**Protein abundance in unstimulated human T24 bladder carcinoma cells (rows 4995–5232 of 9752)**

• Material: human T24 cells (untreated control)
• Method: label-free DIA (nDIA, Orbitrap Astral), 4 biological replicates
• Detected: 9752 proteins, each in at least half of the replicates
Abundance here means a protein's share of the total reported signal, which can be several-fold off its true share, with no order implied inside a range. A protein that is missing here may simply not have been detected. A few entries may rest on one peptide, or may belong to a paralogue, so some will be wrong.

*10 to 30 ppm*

| symbol | accession | protein name |
| --- | --- | --- |
| ACSS1 | Q9NUB1 | Acetyl-coenzyme A synthetase 2-like, mitochondrial |
| AKAP1 | Q92667 | A-kinase anchor protein 1, mitochondrial |
| ALDH5A1 | P51649 | Succinate-semialdehyde dehydrogenase, mitochondrial |
| AMIGO2 | Q86SJ2 | Amphoterin-induced protein 2 |
| AP4B1 | Q9Y6B7 | AP-4 complex subunit beta-1 |
| AP4S1 | Q9Y587 | AP-4 complex subunit sigma-1 |
| APTX | Q7Z2E3 | Aprataxin |
| ARHGEF11 | O15085 | Rho guanine nucleotide exchange factor 11 |
| ARL6IP6 | Q8N6S5 | ADP-ribosylation factor-like protein 6-interacting protein 6 |
| ARMC9 | Q7Z3E5 | LisH domain-containing protein ARMC9 |
| ATP8B1 | O43520 | Phospholipid-transporting ATPase IC |
| BAD | Q92934 | Bcl2-associated agonist of cell death |
| BCAP29 | Q9UHQ4 | B-cell receptor-associated protein 29 |
| BCL7B | Q9BQE9 | B-cell CLL/lymphoma 7 protein family member B |
| BCL7C | Q8WUZ0 | B-cell CLL/lymphoma 7 protein family member C |
| BRAP | Q7Z569 | BRCA1-associated protein |
| BRD8 | Q9H0E9 | Bromodomain-containing protein 8 |
| BTK | Q06187 | Tyrosine-protein kinase BTK |
| C15orf40 | Q8WUR7 | UPF0235 protein C15orf40 |
| C1orf198 | Q9H425 | Uncharacterized protein C1orf198 |
| C5orf24 | Q7Z6I8 | UPF0461 protein C5orf24 |
| C6orf47 | O95873 | Uncharacterized protein C6orf47 |
| CAAP1 | Q9H8G2 | Caspase activity and apoptosis inhibitor 1 |
| CAMK1 | Q14012 | Calcium/calmodulin-dependent protein kinase type 1 |
| CANT1 | Q8WVQ1 | Soluble calcium-activated nucleotidase 1 |
| CASKIN2 | Q8WXE0 | Caskin-2 |
| CCDC59 | Q9P031 | Thyroid transcription factor 1-associated protein 26 |
| CCNH | P51946 | Cyclin-H |
| CD55 | P08174 | Complement decay-accelerating factor |
| CD70 | P32970 | CD70 antigen |
| CDK5RAP1 | Q96SZ6 | Mitochondrial tRNA methylthiotransferase CDK5RAP1 |
| CENPV | Q7Z7K6 | Centromere protein V |
| CEP43 | O95684 | Centrosomal protein 43 |
| CHCHD7 | Q9BUK0 | Coiled-coil-helix-coiled-coil-helix domain-containing protein 7 |
| CHRNE | Q04844 | Acetylcholine receptor subunit epsilon |
| CIR1 | Q86X95 | Corepressor interacting with RBPJ 1 |
| CLDN11 | O75508 | Claudin-11 |
| CLMN | Q96JQ2 | Calmin |
| COBLL1 | Q53SF7 | Cordon-bleu protein-like 1 |
| COG8 | Q96MW5 | Conserved oligomeric Golgi complex subunit 8 |
| COMMD1 | Q8N668 | COMM domain-containing protein 1 |
| COQ5 | Q5HYK3 | 2-methoxy-6-polyprenyl-1,4-benzoquinol methylase, mitochondrial |
| COX11 | Q9Y6N1 | Cytochrome c oxidase assembly protein COX11, mitochondrial |
| CSNK1G3 | Q9Y6M4 | Casein kinase I isoform gamma-3 |
| CTCF | P49711 | Transcriptional repressor CTCF |
| CTIF | O43310 | CBP80/20-dependent translation initiation factor |
| CUSTOS | Q96C57 | Protein CUSTOS |
| CUX2 | O14529 | Homeobox protein cut-like 2 |
| CYHR1 | Q6ZMK1 | Cysteine and histidine-rich protein 1 |
| DHX35 | Q9H5Z1 | Probable ATP-dependent RNA helicase DHX35 |
| DMD | P11532 | Dystrophin |
| DPY19L1 | Q2PZI1 | Protein C-mannosyl-transferase DPY19L1 |
| DTX3 | Q8N9I9 | Probable E3 ubiquitin-protein ligase DTX3 |
| DYNC1I1 | O14576 | Cytoplasmic dynein 1 intermediate chain 1 |
| EAPP | Q56P03 | E2F-associated phosphoprotein |
| EIF1AD | Q8N9N8 | Probable RNA-binding protein EIF1AD |
| ELF1 | P32519 | ETS-related transcription factor Elf-1 |
| ELOVL5 | Q9NYP7 | Very long chain fatty acid elongase 5 |
| EPB41L1 | Q9H4G0 | Band 4.1-like protein 1 |
| EPHB4 | P54760 | Ephrin type-B receptor 4 |
| EPS8 | Q12929 | Epidermal growth factor receptor kinase substrate 8 |
| ETV6 | P41212 | Transcription factor ETV6 |
| FAM120C | Q9NX05 | Constitutive coactivator of PPAR-gamma-like protein 2 |
| FAM169A | Q9Y6X4 | Soluble lamin-associated protein of 75 kDa |
| FAM20B | O75063 | Glycosaminoglycan xylosylkinase |
| FAM83D | Q9H4H8 | Protein FAM83D |
| FARS2 | O95363 | Phenylalanine--tRNA ligase, mitochondrial |
| FAS | P25445 | Tumor necrosis factor receptor superfamily member 6 |
| FBXO38 | Q6PIJ6 | F-box only protein 38 |
| FHL3 | Q13643 | Four and a half LIM domains protein 3 |
| FIGNL1 | Q6PIW4 | Fidgetin-like protein 1 |
| FMNL1 | O95466 | Formin-like protein 1 |
| FNDC3B | Q53EP0 | Fibronectin type III domain-containing protein 3B |
| FOXK2 | Q01167 | Forkhead box protein K2 |
| FRMD8 | Q9BZ67 | FERM domain-containing protein 8 |
| GALNS | P34059 | N-acetylgalactosamine-6-sulfatase |
| GDAP1 | Q8TB36 | Ganglioside-induced differentiation-associated protein 1 |
| GEMIN8 | Q9NWZ8 | Gem-associated protein 8 |
| GLT8D1 | Q68CQ7 | Glycosyltransferase 8 domain-containing protein 1 |
| GOLM1 | Q8NBJ4 | Golgi membrane protein 1 |
| GOSR1 | O95249 | Golgi SNAP receptor complex member 1 |
| GPAT4 | Q86UL3 | Glycerol-3-phosphate acyltransferase 4 |
| GPR108 | Q9NPR9 | Protein GPR108 |
| GSTZ1 | O43708 | Maleylacetoacetate isomerase |
| HDHD3 | Q9BSH5 | Haloacid dehalogenase-like hydrolase domain-containing protein 3 |
| HEATR5B | Q9P2D3 | HEAT repeat-containing protein 5B |
| HEATR6 | Q6AI08 | HEAT repeat-containing protein 6 |
| HINT3 | Q9NQE9 | Adenosine 5'-monophosphoramidase HINT3 |
| HLA-E | P13747 | HLA class I histocompatibility antigen, alpha chain E |
| HLCS | P50747 | Biotin--protein ligase |
| HMSD | A8MTL9 | Serpin-like protein HMSD |
| HPS6 | Q86YV9 | BLOC-2 complex member HPS6 |
| HSPA6 | P17066 | Heat shock 70 kDa protein 6 |
| INO80E | Q8NBZ0 | INO80 complex subunit E |
| INPP5K | Q9BT40 | Inositol polyphosphate 5-phosphatase K |
| INSR | P06213 | Insulin receptor |
| INTS2 | Q9H0H0 | Integrator complex subunit 2 |
| IQCA1 | Q86XH1 | Dynein regulatory complex protein 11 |
| ITGB3 | P05106 | Integrin beta-3 |
| ITM2B | Q9Y287 | Integral membrane protein 2B |
| KCT2 | Q8NC54 | Keratinocyte-associated transmembrane protein 2 |
| KCTD1 | Q719H9 | BTB/POZ domain-containing protein KCTD1 |
| KIAA2013 | Q8IYS2 | Uncharacterized protein KIAA2013 |
| KIF21A | Q7Z4S6 | Kinesin-like protein KIF21A |
| KLHDC4 | Q8TBB5 | Kelch domain-containing protein 4 |
| LETMD1 | Q6P1Q0 | LETM1 domain-containing protein 1 |
| LITAF | Q99732 | Lipopolysaccharide-induced tumor necrosis factor-alpha factor |
| LRRC14 | Q15048 | Leucine-rich repeat-containing protein 14 |
| LYN | P07948 | Tyrosine-protein kinase Lyn |
| MAFF | Q9ULX9 | Transcription factor MafF |
| MALT1 | Q9UDY8 | Mucosa-associated lymphoid tissue lymphoma translocation protein 1 |
| MAP2K4 | P45985 | Dual specificity mitogen-activated protein kinase kinase 4 |
| MAPKAPK3 | Q16644 | MAP kinase-activated protein kinase 3 |
| MAU2 | Q9Y6X3 | MAU2 chromatid cohesion factor homolog |
| MBD3 | O95983 | Methyl-CpG-binding domain protein 3 |
| MED18 | Q9BUE0 | Mediator of RNA polymerase II transcription subunit 18 |
| MERTK | Q12866 | Tyrosine-protein kinase Mer |
| METTL14 | Q9HCE5 | N(6)-adenosine-methyltransferase non-catalytic subunit METTL14 |
| Mgu | P10746 | Uroporphyrinogen-III synthase |
| MINDY3 | Q9H8M7 | Ubiquitin carboxyl-terminal hydrolase MINDY-3 |
| MINK1 | Q8N4C8 | Misshapen-like kinase 1 |
| MIS12 | Q9H081 | Protein MIS12 homolog |
| MKRN2 | Q9H000 | E3 ubiquitin-protein ligase makorin-2 |
| MLF2 | Q15773 | Myeloid leukemia factor 2 |
| MOCS3 | O95396 | Adenylyltransferase and sulfurtransferase MOCS3 |
| MRPS18C | Q9Y3D5 | Small ribosomal subunit protein bS18m |
| MST1R | Q04912 | Macrophage-stimulating protein receptor |
| MT-ND1 | P03886 | NADH-ubiquinone oxidoreductase chain 1 |
| MYO10 | Q9HD67 | Unconventional myosin-X |
| NAA30 | Q147X3 | N-alpha-acetyltransferase 30 |
| NANP | Q8TBE9 | N-acylneuraminate-9-phosphatase |
| NCAPH2 | Q6IBW4 | Condensin-2 complex subunit H2 |
| NCK2 | O43639 | Cytoplasmic protein NCK2 |
| NDUFAF5 | Q5TEU4 | Arginine-hydroxylase NDUFAF5, mitochondrial |
| NOL8 | Q76FK4 | Nucleolar protein 8 |
| NUP42 | O15504 | Nucleoporin NUP42 |
| OSBP2 | Q969R2 | Oxysterol-binding protein 2 |
| OSGEPL1 | Q9H4B0 | tRNA N6-adenosine threonylcarbamoyltransferase, mitochondrial |
| OXNAD1 | Q96HP4 | Oxidoreductase NAD-binding domain-containing protein 1 |
| PCNT | O95613 | Pericentrin |
| PCYOX1L | Q8NBM8 | Prenylcysteine oxidase 1-like |
| PEX16 | Q9Y5Y5 | Peroxisomal membrane protein PEX16 |
| PHF8 | Q9UPP1 | Histone lysine demethylase PHF8 |
| PINX1 | Q96BK5 | PIN2/TERF1-interacting telomerase inhibitor 1 |
| PIP5K1A | Q99755 | Phosphatidylinositol 4-phosphate 5-kinase type-1 alpha |
| PLA2G15 | Q8NCC3 | Lysosomal phospholipase A and acyltransferase |
| PLEKHA2 | Q9HB19 | Pleckstrin homology domain-containing family A member 2 |
| PLSCR4 | Q9NRQ2 | Phospholipid scramblase 4 |
| PMS2 | P54278 | Mismatch repair endonuclease PMS2 |
| PNISR | Q8TF01 | Arginine/serine-rich protein PNISR |
| PNPLA4 | P41247 | Patatin-like phospholipase domain-containing protein 4 |
| PPCDC | Q96CD2 | Phosphopantothenoylcysteine decarboxylase |
| PPP1R12C | Q9BZL4 | Protein phosphatase 1 regulatory subunit 12C |
| PPP1R21 | Q6ZMI0 | Protein phosphatase 1 regulatory subunit 21 |
| PRPF39 | Q86UA1 | Pre-mRNA-processing factor 39 |
| PTPMT1 | Q8WUK0 | Phosphatidylglycerophosphatase and protein-tyrosine phosphatase 1 |
| RAB11FIP1 | Q6WKZ4 | Rab11 family-interacting protein 1 |
| RAB33B | Q9H082 | Ras-related protein Rab-33B |
| RAPH1 | Q70E73 | Ras-associated and pleckstrin homology domains-containing protein 1 |
| RASA3 | Q14644 | Ras GTPase-activating protein 3 |
| RASAL2 | Q9UJF2 | Ras GTPase-activating protein nGAP |
| RCC1L | Q96I51 | RCC1-like G exchanging factor-like protein |
| REEP3 | Q6NUK4 | Receptor expression-enhancing protein 3 |
| RINT1 | Q6NUQ1 | RAD50-interacting protein 1 |
| RIPK2 | O43353 | Receptor-interacting serine/threonine-protein kinase 2 |
| RNF31 | Q96EP0 | E3 ubiquitin-protein ligase RNF31 |
| RSRC1 | Q96IZ7 | Serine/Arginine-related protein 53 |
| RUNX2 | Q13950 | Runt-related transcription factor 2 |
| SASS6 | Q6UVJ0 | Spindle assembly abnormal protein 6 homolog |
| SCRN3 | Q0VDG4 | Secernin-3 |
| SEMA3C | Q99985 | Semaphorin-3C |
| SERPINB7 | O75635 | Serpin B7 |
| SFXN2 | Q96NB2 | Sideroflexin-2 |
| SHPRH | Q149N8 | E3 ubiquitin-protein ligase SHPRH |
| SKP2 | Q13309 | S-phase kinase-associated protein 2 |
| SLC12A9 | Q9BXP2 | Solute carrier family 12 member 9 |
| SLC15A4 | Q8N697 | Solute carrier family 15 member 4 |
| SLC1A3 | P43003 | Excitatory amino acid transporter 1 |
| SLC25A20 | O43772 | Mitochondrial carnitine/acylcarnitine carrier protein |
| SLC30A9 | Q6PML9 | Proton-coupled zinc antiporter SLC30A9, mitochondrial |
| SLC31A1 | O15431 | High affinity copper uptake protein 1 |
| SLC35C1 | Q96A29 | GDP-fucose transporter 1 |
| SLC37A4 | O43826 | Glucose-6-phosphate exchanger SLC37A4 |
| SLC5A3 | P53794 | Sodium/myo-inositol cotransporter |
| SLC9A1 | P19634 | Sodium/hydrogen exchanger 1 |
| SMARCD3 | Q6STE5 | SWI/SNF-related matrix-associated actin-dependent regulator of chromatin subfamily D member 3 |
| SMG8 | Q8ND04 | Nonsense-mediated mRNA decay factor SMG8 |
| SMTN | P53814 | Smoothelin |
| SNX24 | Q9Y343 | Sorting nexin-24 |
| SNX8 | Q9Y5X2 | Sorting nexin-8 |
| SOWAHC | Q53LP3 | Ankyrin repeat domain-containing protein SOWAHC |
| SPDL1 | Q96EA4 | Protein Spindly |
| STBD1 | O95210 | Starch-binding domain-containing protein 1 |
| STX8 | Q9UNK0 | Syntaxin-8 |
| SYF2 | O95926 | Pre-mRNA-splicing factor SYF2 |
| SYS1 | Q8N2H4 | Protein SYS1 homolog |
| SYVN1 | Q86TM6 | E3 ubiquitin-protein ligase synoviolin |
| TAF6 | P49848 | Transcription initiation factor TFIID subunit 6 |
| TAMM41 | Q96BW9 | Phosphatidate cytidylyltransferase, mitochondrial |
| TANGO2 | Q6ICL3 | Transport and Golgi organization protein 2 homolog |
| TAOK2 | Q9UL54 | Serine/threonine-protein kinase TAO2 |
| TBX3 | O15119 | T-box transcription factor TBX3 |
| TDRD7 | Q8NHU6 | Tudor domain-containing protein 7 |
| THSD4 | Q6ZMP0 | Thrombospondin type-1 domain-containing protein 4 |
| TIMELESS | Q9UNS1 | Protein timeless homolog |
| TLN2 | Q9Y4G6 | Talin-2 |
| TMED3 | Q9Y3Q3 | Transmembrane emp24 domain-containing protein 3 |
| TMEM131 | Q92545 | Transmembrane protein 131 |
| TMEM160 | Q9NX00 | Transmembrane protein 160 |
| TMEM164 | Q5U3C3 | Transmembrane protein 164 |
| TMEM223 | A0PJW6 | Transmembrane protein 223 |
| TMEM230 | Q96A57 | Transmembrane protein 230 |
| TNRC18 | O15417 | Trinucleotide repeat-containing gene 18 protein |
| TOP3B | O95985 | DNA topoisomerase 3-beta-1 |
| TOR4A | Q9NXH8 | Torsin-4A |
| TRAFD1 | O14545 | TRAF-type zinc finger domain-containing protein 1 |
| TRAPPC11 | Q7Z392 | Trafficking protein particle complex subunit 11 |
| TRIM32 | Q13049 | E3 ubiquitin-protein ligase TRIM32 |
| TRIM47 | Q96LD4 | E3 ubiquitin-protein ligase TRIM47 |
| TRMT11 | Q7Z4G4 | tRNA (guanine(10)-N(2))-methyltransferase TRMT11 |
| TSC22D4 | Q9Y3Q8 | TSC22 domain family protein 4 |
| UBB/UBC | P0CG47 | Polyubiquitin-B |
| UBE2E2 | Q96LR5 | Ubiquitin-conjugating enzyme E2 E2 |
| UBE2G2 | P60604 | Ubiquitin-conjugating enzyme E2 G2 |
| USP34 | Q70CQ2 | Ubiquitin carboxyl-terminal hydrolase 34 |
| VEZF1 | Q14119 | Vascular endothelial zinc finger 1 |
| VPS50 | Q96JG6 | Syndetin |
| VTI1A | Q96AJ9 | Vesicle transport through interaction with t-SNAREs homolog 1A |
| WDFY3 | Q8IZQ1 | WD repeat and FYVE domain-containing protein 3 |
| WDR91 | A4D1P6 | WD repeat-containing protein 91 |
| YAF2 | Q8IY57 | YY1-associated factor 2 |
| YJU2 | Q9BW85 | Splicing factor YJU2 |
| ZER1 | Q7Z7L7 | Protein zer-1 homolog |
| ZMYM3 | Q14202 | Zinc finger MYM-type protein 3 |
| ZNF574 | Q6ZN55 | Zinc finger protein 574 |
| ZNF830 | Q96NB3 | Zinc finger protein 830 |
| ZNHIT2 | Q9UHR6 | Zinc finger HIT domain-containing protein 2 |
| ZWINT | O95229 | Outer kinetochore KNL1 complex subunit ZWINT |